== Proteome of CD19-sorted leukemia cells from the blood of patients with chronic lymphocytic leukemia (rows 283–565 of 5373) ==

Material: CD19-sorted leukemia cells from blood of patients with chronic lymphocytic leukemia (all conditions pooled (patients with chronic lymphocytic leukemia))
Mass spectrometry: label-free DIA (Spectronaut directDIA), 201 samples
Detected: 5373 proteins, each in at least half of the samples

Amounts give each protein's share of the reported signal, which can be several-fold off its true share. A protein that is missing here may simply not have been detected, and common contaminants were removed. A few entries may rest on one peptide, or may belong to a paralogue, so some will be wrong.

Rank	Gene	Abundance (%)	Detected in
283	HSPA6	0.04	194/201
284	MYL12A/MYL12B	0.04	201/201
285	COX5A	0.04	201/201
286	CSTB	0.04	201/201
287	SF3B3	0.04	201/201
288	U2AF2	0.04	201/201
289	HNRNPH3	0.04	201/201
290	RPS27L	0.04	201/201
291	HDGF	0.04	201/201
292	RPS4X	0.039	201/201
293	YWHAG	0.039	201/201
294	ATP5PD	0.039	201/201
295	TCL1A	0.039	200/201
296	IL16	0.038	201/201
297	SEPTIN7	0.038	201/201
298	CDC42	0.038	201/201
299	GANAB	0.038	201/201
300	ST13	0.038	201/201
301	PTBP1	0.038	201/201
302	CTNNB1	0.038	200/201
303	RCC2	0.037	201/201
304	CYC1	0.037	201/201
305	ESYT1	0.037	201/201
306	RPS20	0.037	201/201
307	ACAT1	0.037	201/201
308	PDHB	0.037	201/201
309	NAGK	0.037	201/201
310	SNRPB/SNRPN	0.037	201/201
311	RHOQ	0.037	193/201
312	EIF4A2	0.037	201/201
313	ARF1/ARF3	0.037	201/201
314	ECI1	0.037	201/201
315	LYZ	0.037	140/201
316	TARDBP	0.036	201/201
317	GPX1	0.036	201/201
318	HADH	0.036	201/201
319	SNRNP70	0.036	201/201
320	RPL15	0.036	201/201
321	FAM49B	0.035	201/201
322	RPA1	0.035	201/201
323	RBM8A	0.035	201/201
324	ALDH9A1	0.035	201/201
325	POLK	0.035	195/201
326	FTL	0.035	201/201
327	RPL5	0.035	201/201
328	TMEM104	0.035	196/201
329	RPS26	0.035	201/201
330	DBI	0.035	199/201
331	STIP1	0.035	201/201
332	ALYREF	0.034	201/201
333	LSP1	0.034	201/201
334	ARPC2	0.034	201/201
335	SRP9	0.034	201/201
336	DENND1C	0.034	183/201
337	THEM4	0.034	160/201
338	GPI	0.034	201/201
339	PSME2	0.034	201/201
340	KPNB1	0.034	201/201
341	HNRNPUL2	0.034	200/201
342	CCT4	0.033	201/201
343	ARRB1	0.033	144/201
344	CKAP4	0.033	201/201
345	NACA	0.033	201/201
346	HNRNPF	0.033	201/201
347	CSK	0.033	201/201
348	PRKCSH	0.033	201/201
349	ZNF564	0.033	174/201
350	OGDH	0.033	201/201
351	SEPTIN6	0.033	201/201
352	IQGAP1	0.033	201/201
353	ABRACL	0.033	201/201
354	ARPC5	0.033	201/201
355	S100A9	0.033	166/201
356	CLTC	0.033	201/201
357	LDHB	0.032	201/201
358	TRA2B	0.032	201/201
359	ADH5	0.032	201/201
360	TPM4	0.032	201/201
361	HNRNPAB	0.032	201/201
362	PRKDC	0.032	201/201
363	HIST1H2BA	0.032	189/201
364	HK1	0.032	201/201
365	TAGLN2	0.032	201/201
366	NUDT21	0.032	201/201
367	CD82	0.032	191/201
368	EEF1D	0.032	201/201
369	MLKL	0.032	195/201
370	HLA-B	0.031	201/201
371	AHCY	0.031	201/201
372	TXN	0.031	201/201
373	S100A6	0.031	201/201
374	CCT3	0.031	201/201
375	SUPT16H	0.031	201/201
376	RPS24	0.031	201/201
377	ACTR2	0.031	201/201
378	LSM6	0.03	201/201
379	NOP56	0.03	201/201
380	ACAA2	0.03	201/201
381	RAD23B	0.03	201/201
382	UQCRC2	0.03	201/201
383	RPL38	0.03	201/201
384	LSM7	0.03	201/201
385	PRDX2	0.03	201/201
386	SYPL1	0.03	201/201
387	IGHM	0.03	192/201
388	RPL19	0.03	201/201
389	SEPTIN2	0.029	201/201
390	DLD	0.029	201/201
391	CIRBP	0.029	201/201
392	DLST	0.029	201/201
393	TOP1	0.029	201/201
394	STMN1	0.029	201/201
395	RPL24	0.029	201/201
396	SERBP1	0.029	201/201
397	HAS1	0.029	201/201
398	PRKCB	0.029	201/201
399	PDHA1	0.029	201/201
400	GLO1	0.029	201/201
401	RAP1A	0.029	201/201
402	CANX	0.029	201/201
403	RCC1	0.029	201/201
404	TMX1	0.028	201/201
405	PSMA4	0.028	201/201
406	ACTB	0.028	201/201
407	API5	0.028	201/201
408	BUB3	0.028	201/201
409	TCP1	0.028	201/201
410	KIAA0930	0.028	194/201
411	RPL36	0.028	201/201
412	CCT6B	0.028	201/201
413	GSTK1	0.028	201/201
414	SWAP70	0.027	201/201
415	NDUFA4	0.027	201/201
416	RPA3	0.027	201/201
417	DDX39B	0.027	201/201
418	ECHS1	0.027	201/201
419	EEF1B2	0.027	201/201
420	EIF4H	0.027	201/201
421	CCT2	0.027	201/201
422	RAP1B	0.027	201/201
423	LSM3	0.027	201/201
424	VAT1	0.027	201/201
425	CYB5B	0.027	201/201
426	FUS	0.027	201/201
427	AK2	0.027	201/201
428	PDLIM1	0.026	201/201
429	UBE2D2/UBE2D3	0.026	199/201
430	ATP5PB	0.026	201/201
431	RPL32	0.026	201/201
432	RPL28	0.026	201/201
433	TLN1	0.026	201/201
434	PGAM1	0.026	201/201
435	RPL3L	0.026	200/201
436	RPL37A	0.026	201/201
437	HSPA4	0.026	201/201
438	SF3B2	0.026	201/201
439	IGKC	0.026	195/201
440	CBX3	0.026	201/201
441	HCFC1	0.025	201/201
442	THRAP3	0.025	201/201
443	SNRPD1	0.025	201/201
444	SUCLG2	0.025	201/201
445	SSBP1	0.025	201/201
446	SNRPG	0.025	201/201
447	ANXA4	0.025	201/201
448	SPTBN1	0.025	201/201
449	CAPN1	0.025	201/201
450	CRYZ	0.025	201/201
451	HNRNPH1	0.025	201/201
452	GAR1	0.025	201/201
453	SYNCRIP	0.025	201/201
454	SSB	0.024	201/201
455	P4HB	0.024	201/201
456	YWHAE	0.024	201/201
457	DBNL	0.024	201/201
458	PPP1CA	0.024	201/201
459	CD3D	0.024	193/201
460	RPN2	0.024	201/201
461	NAP1L1	0.024	201/201
462	DDX6	0.024	201/201
463	TUBB6	0.024	201/201
464	PPP2R1A	0.024	201/201
465	CD37	0.024	201/201
466	ATP5MG	0.024	201/201
467	PSMA3	0.024	201/201
468	MYH10	0.024	157/201
469	AKR1B1	0.024	201/201
470	RPS5	0.023	201/201
471	CAT	0.023	201/201
472	SSR1	0.023	201/201
473	RPS23	0.023	201/201
474	LIMD2	0.023	201/201
475	ME2	0.023	201/201
476	SDHB	0.023	201/201
477	SNRPE	0.023	201/201
478	SYNGR2	0.023	201/201
479	IDH3A	0.023	201/201
480	ANXA7	0.023	201/201
481	IMMT	0.023	201/201
482	SEC22B	0.023	201/201
483	ACTN4	0.023	201/201
484	SNRPA1	0.022	201/201
485	PSMA6	0.022	201/201
486	ALOX5AP	0.022	200/201
487	METTL7A	0.022	201/201
488	UQCRC1	0.022	201/201
489	CCT7	0.022	201/201
490	SET	0.022	201/201
491	DDX39A	0.022	201/201
492	PSMB2	0.022	201/201
493	DDX5	0.022	201/201
494	LBR	0.022	201/201
495	RPL3	0.022	201/201
496	ESD	0.022	200/201
497	STARD9	0.022	180/201
498	DAZAP1	0.022	201/201
499	AIFM1	0.022	201/201
500	PRPF19	0.022	201/201
501	SNRPA	0.022	201/201
502	EHD1	0.022	201/201
503	NDUFB10	0.022	201/201
504	APOB	0.022	200/201
505	SF3A1	0.022	201/201
506	PUF60	0.021	201/201
507	CCT6A	0.021	201/201
508	SQOR	0.021	201/201
509	AKR1A1	0.021	201/201
510	PSIP1	0.021	201/201
511	HSD17B4	0.021	201/201
512	TWF2	0.021	201/201
513	USP14	0.021	201/201
514	NDUFS3	0.021	201/201
515	ARHGAP17	0.021	201/201
516	FH	0.021	201/201
517	ARHGAP45	0.02	201/201
518	GRHPR	0.02	201/201
519	NNT	0.02	201/201
520	RPS21	0.02	201/201
521	PDCD6IP	0.02	201/201
522	HNRNPUL1	0.02	201/201
523	AIP	0.02	201/201
524	EIF4A3	0.02	201/201
525	SELENOH	0.02	201/201
526	UBE2V1	0.02	201/201
527	EIF5A	0.02	201/201
528	ATIC	0.02	201/201
529	RPS15A	0.02	201/201
530	LYPLA1	0.02	201/201
531	C17orf49	0.02	201/201
532	CCT5	0.02	201/201
533	PRMT1	0.02	201/201
534	COL6A3	0.02	184/201
535	ABHD10	0.02	201/201
536	GNG2	0.019	201/201
537	NDUFV2	0.019	201/201
538	ECE1	0.019	198/201
539	PHF5A	0.019	200/201
540	NUTF2	0.019	201/201
541	CDC37	0.019	201/201
542	SMAP2	0.019	201/201
543	RALY	0.019	201/201
544	COPA	0.019	201/201
545	LYN	0.019	201/201
546	SFXN1	0.019	201/201
547	PSPC1	0.019	201/201
548	PGLS	0.019	201/201
549	SND1	0.019	201/201
550	REEP5	0.019	201/201
551	CHCHD2	0.019	201/201
552	UQCRB	0.019	201/201
553	G6PD	0.019	201/201
554	HNRNPH2	0.019	201/201
555	ALDH5A1	0.019	201/201
556	CCAR2	0.019	201/201
557	RPL34	0.019	201/201
558	CTSG	0.019	113/201
559	SMU1	0.019	201/201
560	PSMA1	0.019	201/201
561	RUVBL1	0.019	201/201
562	GLOD4	0.019	201/201
563	DSG2	0.019	184/201
564	DKC1	0.018	201/201
565	NSF	0.018	201/201